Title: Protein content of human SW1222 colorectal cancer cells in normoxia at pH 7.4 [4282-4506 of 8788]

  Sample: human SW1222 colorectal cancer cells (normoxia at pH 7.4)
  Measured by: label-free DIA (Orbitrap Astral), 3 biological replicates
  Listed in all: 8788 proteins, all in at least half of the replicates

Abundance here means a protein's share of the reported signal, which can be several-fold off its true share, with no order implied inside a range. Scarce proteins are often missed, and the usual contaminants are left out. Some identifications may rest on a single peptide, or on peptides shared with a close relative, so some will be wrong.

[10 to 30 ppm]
gene	protein
ACAD8	Isobutyryl-CoA dehydrogenase, mitochondrial
ACOT8	Acyl-coenzyme A thioesterase 8
AFF4	AF4/FMR2 family member 4
AGR3	Anterior gradient protein 3
AKAP17A	A-kinase anchor protein 17A
AKT2	RAC-beta serine/threonine-protein kinase
ARHGAP27	Rho GTPase-activating protein 27
ARHGAP32	Rho GTPase-activating protein 32
ARPP19	cAMP-regulated phosphoprotein 19
ASCL2	Achaete-scute homolog 2
ATP6AP2	Renin receptor
ATP6V0A2	V-type proton ATPase 116 kDa subunit a 2
ATRX	Transcriptional regulator ATRX
AZI2	5-azacytidine-induced protein 2
B4GALT1	Beta-1,4-galactosyltransferase 1
BAP1	Ubiquitin carboxyl-terminal hydrolase BAP1
BAZ1A	Bromodomain adjacent to zinc finger domain protein 1A
BCKDK	Branched-chain alpha-ketoacid dehydrogenase kinase
BLTP2	Bridge-like lipid transfer protein family member 2
BOLA1	BolA-like protein 1
C5orf24	UPF0461 protein C5orf24
CAPN5	Calpain-5
CASKIN2	Caskin-2
CBL	E3 ubiquitin-protein ligase CBL
CCDC85C	Coiled-coil domain-containing protein 85C
CEP41	Centrosomal protein of 41 kDa
CEP85	Centrosomal protein of 85 kDa
CHD3	Chromodomain-helicase-DNA-binding protein 3
CHMP6	Charged multivesicular body protein 6
CLK3	Dual specificity protein kinase CLK3
CLPTM1L	Lipid scramblase CLPTM1L
CLRN3	Clarin-3
COG5	Conserved oligomeric Golgi complex subunit 5
CRTAP	Cartilage-associated protein
CRYZL1	Quinone oxidoreductase-like protein 1
CWC22	Pre-mRNA-splicing factor CWC22 homolog
CWC25	Pre-mRNA-splicing factor CWC25 homolog
CYBRD1	Plasma membrane ascorbate-dependent reductase CYBRD1
DAAM1	Disheveled-associated activator of morphogenesis 1
DCPS	m7GpppX diphosphatase
DDX31	ATP-dependent DNA helicase DDX31
DHRS2	Dehydrogenase/reductase SDR family member 2, mitochondrial
DHX35	Probable ATP-dependent RNA helicase DHX35
DNAJC15	DnaJ homolog subfamily C member 15
DOCK1	Dedicator of cytokinesis protein 1
DTNBP1	Dysbindin
EDEM3	ER degradation-enhancing alpha-mannosidase-like protein 3
EHBP1	EH domain-binding protein 1
ELMO3	Engulfment and cell motility protein 3
EPB41L5	Band 4.1-like protein 5
ERBB2	Receptor tyrosine-protein kinase erbB-2
ERH	Enhancer of rudimentary homolog
ERI1	3'-5' exoribonuclease 1
FA2H	Fatty acid 2-hydroxylase
FAM118B	Protein FAM118B
FAM20B	Glycosaminoglycan xylosylkinase
FAM222B	Protein FAM222B
FAM83D	Protein FAM83D
FBRS	Probable fibrosin-1
FCGRT	IgG receptor FcRn large subunit p51
FDX2	Ferredoxin-2, mitochondrial
FOCAD	Focadhesin
FYCO1	FYVE and coiled-coil domain-containing protein 1
GALNT4	Polypeptide N-acetylgalactosaminyltransferase 4
GAS2L3	GAS2-like protein 3
GATB	Glutamyl-tRNA(Gln) amidotransferase subunit B, mitochondrial
GCC2	GRIP and coiled-coil domain-containing protein 2
GGT1	Glutathione hydrolase 1 proenzyme
GNB1L	Guanine nucleotide-binding protein subunit beta-like protein 1
GNE	Bifunctional UDP-N-acetylglucosamine 2-epimerase/N-acetylmannosamine kinase
GNPAT	Dihydroxyacetone phosphate acyltransferase
GPALPP1	GPALPP motifs-containing protein 1
GPATCH1	G patch domain-containing protein 1
HAAO	3-hydroxyanthranilate 3,4-dioxygenase
HMGCR	3-hydroxy-3-methylglutaryl-coenzyme A reductase
HOXA13	Homeobox protein Hox-A13
HS6ST2	Heparan-sulfate 6-O-sulfotransferase 2
HUNK	Hormonally up-regulated neu tumor-associated kinase
IGSF8	Immunoglobulin superfamily member 8
INPP1	Inositol polyphosphate 1-phosphatase
IQCE	IQ domain-containing protein E
IRF3	Interferon regulatory factor 3
KIF15	Kinesin-like protein KIF15
KIF1C	Kinesin-like protein KIF1C
KLHDC10	Kelch domain-containing protein 10
KLK6	Kallikrein-6
KNTC1	Kinetochore-associated protein 1
LCMT1	Leucine carboxyl methyltransferase 1
LCN2	Neutrophil gelatinase-associated lipocalin
LENG9	Leukocyte receptor cluster member 9
LPCAT1	Lysophosphatidylcholine acyltransferase 1
MAEA	E3 ubiquitin-protein transferase MAEA
MAK16	Protein MAK16 homolog
MAN1B1	Endoplasmic reticulum mannosyl-oligosaccharide 1,2-alpha-mannosidase
MAP3K2	Mitogen-activated protein kinase kinase kinase 2
MAPKAPK2	MAP kinase-activated protein kinase 2
MAPKAPK5	MAP kinase-activated protein kinase 5
MECR	Enoyl-[acyl-carrier-protein] reductase, mitochondrial
MED23	Mediator of RNA polymerase II transcription subunit 23
MED24	Mediator of RNA polymerase II transcription subunit 24
MERTK	Tyrosine-protein kinase Mer
MFF	Mitochondrial fission factor
MGAT5	Alpha-1,6-mannosylglycoprotein 6-beta-N-acetylglucosaminyltransferase A
MIER1	Mesoderm induction early response protein 1
MMACHC	Cyanocobalamin reductase / alkylcobalamin dealkylase
MRPL51	Large ribosomal subunit protein mL51
MRPS24	Small ribosomal subunit protein uS3m
MST1R	Macrophage-stimulating protein receptor
MT1A	Metallothionein-1A
MTFR1L	Mitochondrial fission regulator 1-like
MTIF2	Translation initiation factor IF-2, mitochondrial
MTIF3	Translation initiation factor IF-3, mitochondrial
MTUS1	Microtubule-associated tumor suppressor 1
NAGA	Alpha-N-acetylgalactosaminidase
NCOA2	Nuclear receptor coactivator 2
NDC80	Kinetochore protein NDC80 homolog
NEDD1	Protein NEDD1
NEDD4L	E3 ubiquitin-protein ligase NEDD4-like
NEK3	Serine/threonine-protein kinase Nek3
NELFB	Negative elongation factor B
NGDN	Neuroguidin
NGLY1	Peptide-N(4)-(N-acetyl-beta-glucosaminyl)asparagine amidase
NOA1	Nitric oxide-associated protein 1
NUDT14	Uridine diphosphate glucose pyrophosphatase NUDT14
NUDT8	Mitochondrial coenzyme A diphosphatase NUDT8
OARD1	ADP-ribose glycohydrolase OARD1
OIP5	Protein Mis18-beta
OSBPL10	Oxysterol-binding protein-related protein 10
OSBPL11	Oxysterol-binding protein-related protein 11
OSBPL3	Oxysterol-binding protein-related protein 3
PARP12	Protein mono-ADP-ribosyltransferase PARP12
PARS2	Probable proline--tRNA ligase, mitochondrial
PDCL	Phosducin-like protein
PDE4DIP	Myomegalin
PDPR	Pyruvate dehydrogenase phosphatase regulatory subunit, mitochondrial
PFDN5	Prefoldin subunit 5
PHKG2	Phosphorylase b kinase gamma catalytic chain, liver/testis isoform
PI4K2A	Phosphatidylinositol 4-kinase type 2-alpha
PIGO	GPI ethanolamine phosphate transferase 3, catalytic subunit
PIK3R1	Phosphatidylinositol 3-kinase regulatory subunit alpha
PIMREG	Protein PIMREG
PIP4K2B	Phosphatidylinositol 5-phosphate 4-kinase type-2 beta
PLCB3	1-phosphatidylinositol 4,5-bisphosphate phosphodiesterase beta-3
PLEKHS1	Pleckstrin homology domain-containing family S member 1
PMS2	Mismatch repair endonuclease PMS2
POLG	DNA polymerase subunit gamma-1
POLR3C	DNA-directed RNA polymerase III subunit RPC3
PPM1A	Protein phosphatase 1A
PRCC	Proline-rich protein PRCC
PTDSS1	Phosphatidylserine synthase 1
PTPN3	Tyrosine-protein phosphatase non-receptor type 3
PXN	Paxillin
QRSL1	Glutamyl-tRNA(Gln) amidotransferase subunit A, mitochondrial
RABAC1	Prenylated Rab acceptor protein 1
RABGEF1	Rab5 GDP/GTP exchange factor
RAD51AP1	RAD51-associated protein 1
RNF167	E3 ubiquitin-protein ligase RNF167
RNGTT	mRNA-capping enzyme
ROCK1	Rho-associated protein kinase 1
RPP40	Ribonuclease P protein subunit p40
RPS6KB2	Ribosomal protein S6 kinase beta-2
RTN3	Reticulon-3
RXRB	Retinoic acid receptor RXR-beta
SAPCD2	Suppressor APC domain-containing protein 2
SCYL2	SCY1-like protein 2
SDF2	Stromal cell-derived factor 2
SDHD	Succinate dehydrogenase [ubiquinone] cytochrome b small subunit, mitochondrial
SENP1	Sentrin-specific protease 1
SETD2	Histone-lysine N-methyltransferase SETD2
SGSH	N-sulphoglucosamine sulphohydrolase
SKI	Ski oncogene
SLC11A2	Natural resistance-associated macrophage protein 2
SLC30A9	Proton-coupled zinc antiporter SLC30A9, mitochondrial
SLC37A4	Glucose-6-phosphate exchanger SLC37A4
SLC39A10	Zinc transporter ZIP10
SLC44A1	Choline transporter-like protein 1
SLC4A7	Sodium bicarbonate cotransporter 3
SLC7A1	High affinity cationic amino acid transporter 1
SMG7	Nonsense-mediated mRNA decay factor SMG7
SMYD5	Protein-lysine N-trimethyltransferase SMYD5
SNF8	Vacuolar-sorting protein SNF8
SNRPGP15/SNRPG	Putative small nuclear ribonucleoprotein G-like protein 15
STX5	Syntaxin-5
TAF4	Transcription initiation factor TFIID subunit 4
TAF6	Transcription initiation factor TFIID subunit 6
TANC1	Protein TANC1
TBC1D10B	TBC1 domain family member 10B
TBK1	Serine/threonine-protein kinase TBK1
TELO2	Telomere length regulation protein TEL2 homolog
TIGD2	Tigger transposable element-derived protein 2
TM7SF2	Delta(14)-sterol reductase TM7SF2
TMBIM6	Bax inhibitor 1
TMEM131L	Transmembrane protein 131-like
TMEM30A	Cell cycle control protein 50A
TMEM41A	Transmembrane protein 41A
TMEM59	Transmembrane protein 59
TMTC3	Protein O-mannosyl-transferase TMTC3
TOB2	Protein Tob2
TRAPPC10	Trafficking protein particle complex subunit 10
TRIM38	E3 ubiquitin-protein ligase TRIM38
TRIOBP	TRIO and F-actin-binding protein
TRMT61A	tRNA (adenine(58)-N(1))-methyltransferase catalytic subunit TRMT61A
TRPM4	Transient receptor potential cation channel subfamily M member 4
TRUB2	Pseudouridylate synthase TRUB2, mitochondrial
TUBGCP4	Gamma-tubulin complex component 4
UBE2T	Ubiquitin-conjugating enzyme E2 T
UBXN7	UBX domain-containing protein 7
UQCC1	Ubiquinol-cytochrome c reductase complex assembly factor 1
UQCC5	Ubiquinol-cytochrome c reductase complex assembly factor 5
USF2	Upstream stimulatory factor 2
VMA22	Vacuolar ATPase assembly protein VMA22
VPS37A	Vacuolar protein sorting-associated protein 37A
WAC	WW domain-containing adapter protein with coiled-coil
WDR6	tRNA (34-2'-O)-methyltransferase regulator WDR6
WIPI2	WD repeat domain phosphoinositide-interacting protein 2
WIZ	Protein Wiz
XPA	DNA repair protein complementing XP-A cells
YIF1A	Protein YIF1A
YTHDC2	3'-5' RNA helicase YTHDC2
ZC3H7A	Zinc finger CCCH domain-containing protein 7A
ZMYM1	Zinc finger MYM-type protein 1
ZNF143	Zinc finger protein 143
ZNF28	Zinc finger protein 28
ZNF280D	Zinc finger protein 280D
ZZEF1	Zinc finger ZZ-type and EF-hand domain-containing protein 1